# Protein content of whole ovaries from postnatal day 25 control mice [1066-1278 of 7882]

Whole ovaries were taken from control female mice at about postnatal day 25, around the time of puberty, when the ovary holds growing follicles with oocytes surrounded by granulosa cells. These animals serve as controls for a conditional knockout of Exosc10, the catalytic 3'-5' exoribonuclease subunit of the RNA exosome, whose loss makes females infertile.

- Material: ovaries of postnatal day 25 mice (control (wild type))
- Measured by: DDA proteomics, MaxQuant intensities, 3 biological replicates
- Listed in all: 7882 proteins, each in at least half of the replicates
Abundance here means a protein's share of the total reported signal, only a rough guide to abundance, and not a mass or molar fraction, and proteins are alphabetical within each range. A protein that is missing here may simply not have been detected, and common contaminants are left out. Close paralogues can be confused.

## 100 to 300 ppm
gene name,protein name
Abce1,ATP-binding cassette sub-family E member 1
Acad8,"Isobutyryl-CoA dehydrogenase, mitochondrial"
Acadsb,"Short/branched chain specific acyl-CoA dehydrogenase, mitochondrial"
Acly,ATP-citrate synthase
Acot7,Cytosolic acyl coenzyme A thioester hydrolase
Acsf2,"Medium-chain acyl-CoA ligase ACSF2, mitochondrial"
Adss2,Adenylosuccinate synthetase isozyme 2
Aldh7a1,Alpha-aminoadipic semialdehyde dehydrogenase
Anxa1,Annexin A1
Anxa3,Annexin A3
Aoc3,Amine oxidase [copper-containing] 3
Arpc5,Actin-related protein 2/3 complex subunit 5
Atp1b3,Sodium/potassium-transporting ATPase subunit beta-3
Atp6v1a,V-type proton ATPase catalytic subunit A
Atp6v1b2,"V-type proton ATPase subunit B, brain isoform"
Bag6,Large proline-rich protein BAG6
Blmh,Bleomycin hydrolase
Ca3,Carbonic anhydrase 3
Capn2,Calpain-2 catalytic subunit
Capns1,Calpain small subunit 1
Casp6,Caspase-6
Cd200,OX-2 membrane glycoprotein
Cdc26,Anaphase-promoting complex subunit CDC26
Cdk1,Cyclin-dependent kinase 1
Ces2e,Pyrethroid hydrolase Ces2e
Cfh,Complement factor H
Champ1,Chromosome alignment-maintaining phosphoprotein 1
CK054_MOUSE,Ester hydrolase C11orf54 homolog
Clns1a,Methylosome subunit pICln
Col6a4,Collagen alpha-4(VI) chain
Cope,Coatomer subunit epsilon
Copg1,Coatomer subunit gamma-1
Cops5,COP9 signalosome complex subunit 5
Cops6,COP9 signalosome complex subunit 6
Cops7a,COP9 signalosome complex subunit 7a
Crk,Adapter molecule crk
Csde1,Cold shock domain-containing protein E1
Ctps1,CTP synthase 1
Ctsz,Cathepsin Z
Cyp1b1,Cytochrome P450 1B1
Dab2,Disabled homolog 2
Dbnl,Drebrin-like protein
Ddt,D-dopachrome decarboxylase
Ddx39a,ATP-dependent RNA helicase DDX39A
Ddx46,Probable ATP-dependent RNA helicase DDX46
Ddx6,Probable ATP-dependent RNA helicase DDX6
Dis3,Exosome complex exonuclease RRP44
Dnaja1,DnaJ homolog subfamily A member 1
Dnajc9,DnaJ homolog subfamily C member 9
Dnm1l,Dynamin-1-like protein
Dnm2,Dynamin-2
Dnph1,5-hydroxymethyl-dUMP N-hydrolase
Dtymk,Thymidylate kinase
Eftud2,116 kDa U5 small nuclear ribonucleoprotein component
Ehd2,EH domain-containing protein 2
Eif3c,Eukaryotic translation initiation factor 3 subunit C
Eif3i,Eukaryotic translation initiation factor 3 subunit I
Eif4e,Eukaryotic translation initiation factor 4E
Eif5,Eukaryotic translation initiation factor 5
Emilin1,EMILIN-1
Eprs1,Bifunctional glutamate/proline--tRNA ligase
Eps15l1,Epidermal growth factor receptor substrate 15-like 1
Erh,Enhancer of rudimentary homolog
Etf1,Eukaryotic peptide chain release factor subunit 1
Etfdh,"Electron transfer flavoprotein-ubiquinone oxidoreductase, mitochondrial"
Fabp4,"Fatty acid-binding protein, adipocyte"
Fam136a,Protein FAM136A
Fam98b,Protein FAM98B
Fbln2,Fibulin-2
Fermt2,Fermitin family homolog 2
Fkbp5,Peptidyl-prolyl cis-trans isomerase FKBP5
Fkbp9,Peptidyl-prolyl cis-trans isomerase FKBP9
Flnb,Filamin-B
Fut8,"Alpha-(1,6)-fucosyltransferase"
Gdi1,Rab GDP dissociation inhibitor alpha
Get3,ATPase GET3
Glrx5,"Glutaredoxin-related protein 5, mitochondrial"
Gmfb,Glia maturation factor beta
Gmpr,GMP reductase 1
Gnai3,Guanine nucleotide-binding protein G(i) subunit alpha-3
Gpx4,Phospholipid hydroperoxide glutathione peroxidase GPX4
Grb14,Growth factor receptor-bound protein 14
Gspt1,Eukaryotic peptide chain release factor GTP-binding subunit ERF3A
Gtdc1,tRNA-queuosine alpha-mannosyltransferase
Gtf2i,General transcription factor II-I
Hars1,"Histidine--tRNA ligase, cytoplasmic"
Hp,Haptoglobin
Hp1bp3,Heterochromatin protein 1-binding protein 3
Hrg,Histidine-rich glycoprotein
Hspg2,Basement membrane-specific heparan sulfate proteoglycan core protein
Hsph1,Heat shock protein 105 kDa
Iars1,"Isoleucine--tRNA ligase, cytoplasmic"
Ifi204,Interferon-activable protein 204
Ipo7,Importin-7
Ipo9,Importin-9
Irf2bp2,Interferon regulatory factor 2-binding protein 2
Isoc2a,Isochorismatase domain-containing protein 2A
Itsn1,Intersectin-1
Khdc3,KH domain-containing protein 3
Krt8,"Keratin, type II cytoskeletal 8"
Lap3,Cytosol aminopeptidase
Lasp1,LIM and SH3 domain protein 1
Lims1,LIM and senescent cell antigen-like-containing domain protein 1
Lmnb2,Lamin-B2
Lrpap1,Alpha-2-macroglobulin receptor-associated protein
Lsm12,Protein LSM12
Lsm14a,Protein LSM14 homolog A
Map1lc3a,Microtubule-associated protein 1 light chain 3 alpha
Mcm4,DNA replication licensing factor MCM4
Mettl3,N(6)-adenosine-methyltransferase catalytic subunit METTL3
Mri1,Methylthioribose-1-phosphate isomerase
Mtatp8,ATP synthase F(0) complex subunit 8
Mtch2,Mitochondrial carrier homolog 2
Myg1,MYG1 exonuclease
Nap1l5,Nucleosome assembly protein 1-like 5
Ndufa10,"NADH dehydrogenase [ubiquinone] 1 alpha subcomplex subunit 10, mitochondrial"
Ndufa2,NADH dehydrogenase [ubiquinone] 1 alpha subcomplex subunit 2
Ndufa5,NADH dehydrogenase [ubiquinone] 1 alpha subcomplex subunit 5
Ndufa8,NADH dehydrogenase [ubiquinone] 1 alpha subcomplex subunit 8
Ndufs2,"NADH dehydrogenase [ubiquinone] iron-sulfur protein 2, mitochondrial"
Ndufs6,"NADH dehydrogenase [ubiquinone] iron-sulfur protein 6, mitochondrial"
Nfatc4,"Nuclear factor of activated T-cells, cytoplasmic 4"
Nid1,Nidogen-1
Nmt2,Glycylpeptide N-tetradecanoyltransferase 2
Nolc1,Nucleolar and coiled-body phosphoprotein 1
Nop58,Nucleolar protein 58
Npepps,Puromycin-sensitive aminopeptidase
Npm3,Nucleoplasmin-3
Nptn,Neuroplastin
Nudcd2,NudC domain-containing protein 2
Numbl,Numb-like protein
Nup85,Nuclear pore complex protein Nup85
Nup93,Nuclear pore complex protein Nup93
Nup98,Nuclear pore complex protein Nup98-Nup96
Nxf1,Nuclear RNA export factor 1
Ola1,Obg-like ATPase 1
P4ha1,Prolyl 4-hydroxylase subunit alpha-1
Pacsin2,Protein kinase C and casein kinase substrate in neurons protein 2
Pafah1b1,Platelet-activating factor acetylhydrolase IB subunit beta
Pbdc1,Protein PBDC1
Pcnp,PEST proteolytic signal-containing nuclear protein
Pfdn5,Prefoldin subunit 5
Pgm1,Phosphoglucomutase-1
Pgp,Glycerol-3-phosphate phosphatase
Pgrmc2,Membrane-associated progesterone receptor component 2
Pld3,5'-3' exonuclease PLD3
Plec,Plectin
Plin3,Perilipin-3
Pnp,Purine nucleoside phosphorylase
Poglut3,Protein O-glucosyltransferase 3
Ppat,Amidophosphoribosyltransferase
Ppih,Peptidyl-prolyl cis-trans isomerase H
Ppm1g,Protein phosphatase 1G
Ppp1r12a,Protein phosphatase 1 regulatory subunit 12A
Prkar1a,cAMP-dependent protein kinase type I-alpha regulatory subunit
Prmt5,Protein arginine N-methyltransferase 5
Prpf40a,Pre-mRNA-processing factor 40 homolog A
Prps1,Ribose-phosphate pyrophosphokinase 1
Psmd3,26S proteasome non-ATPase regulatory subunit 3
Psmd5,26S proteasome non-ATPase regulatory subunit 5
Psmd6,26S proteasome non-ATPase regulatory subunit 6
Pura,Transcriptional activator protein Pur-alpha
Pycr3,Pyrroline-5-carboxylate reductase 3
Rad21,Double-strand-break repair protein rad21 homolog
Rars1,"Arginine--tRNA ligase, cytoplasmic"
Rbm25,RNA-binding protein 25
Rbm26,RNA-binding protein 26
Rbmx,"RNA-binding motif protein, X chromosome"
Rbp1,Retinol-binding protein 1
Rock2,Rho-associated protein kinase 2
Rpe,Ribulose-phosphate 3-epimerase
Rpl21,Large ribosomal subunit protein eL21
Rpl24,Large ribosomal subunit protein eL24
Rpl37a,Large ribosomal subunit protein eL43
Rtn3,Reticulon-3
RTRAF,"RNA transcription, translation and transport factor protein"
Samhd1,Deoxynucleoside triphosphate triphosphohydrolase SAMHD1
Scpep1,Retinoid-inducible serine carboxypeptidase
Serpine2,Glia-derived nexin
Sgta,Small glutamine-rich tetratricopeptide repeat-containing protein alpha
Sh3bgrl3,SH3 domain-binding glutamic acid-rich-like protein 3
Sh3gl1,Endophilin-A2
Slc25a20,Mitochondrial carnitine/acylcarnitine carrier protein
Slc7a5,Large neutral amino acids transporter small subunit 1
Smap,Small acidic protein
Sntb2,Beta-2-syntrophin
Spcs2,Signal peptidase complex subunit 2
Spin1,Spindlin-1
Ssrp1,FACT complex subunit SSRP1
Stk3,Serine/threonine-protein kinase 3
Tbcb,Tubulin-folding cofactor B
Thbs4,Thrombospondin-4
Tial1,Nucleolysin TIAR
Tmed4,Transmembrane emp24 domain-containing protein 4
Tmx1,Thioredoxin-related transmembrane protein 1
Tnks,Poly [ADP-ribose] polymerase tankyrase-1
Top1,DNA topoisomerase 1
Tpd52,Tumor protein D52
Tpd52l2,Tumor protein D54
Tpp2,Tripeptidyl-peptidase 2
Tpr,Nucleoprotein TPR
Tsn,Translin
Tubb6,Tubulin beta-6 chain
Txnrd2,"Thioredoxin reductase 2, mitochondrial"
Ube2z,Ubiquitin-conjugating enzyme E2 Z
Ufm1,Ubiquitin-fold modifier 1
Ugdh,UDP-glucose 6-dehydrogenase
Ugp2,UTP--glucose-1-phosphate uridylyltransferase
Urod,Uroporphyrinogen decarboxylase
Vcan,Versican core protein
Vps13c,Intermembrane lipid transfer protein VPS13C
Wars1,"Tryptophan--tRNA ligase, cytoplasmic"
Ybx3,Y-box-binding protein 3